# crabp1a (Cellular retinoic acid-binding protein) in Danio rerio [Q7T0F4]

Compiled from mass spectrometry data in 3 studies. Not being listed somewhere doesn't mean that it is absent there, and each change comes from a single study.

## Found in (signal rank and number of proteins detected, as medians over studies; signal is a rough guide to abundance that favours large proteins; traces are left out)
- eye [rank 520 of 2700 (1 study)]
- tectum and habenula [rank 290 of 720 (1 study)]
- medulla oblongata [rank 300 of 580 (1 study)]
- larva [rank 1500 of 6000 (1 study)]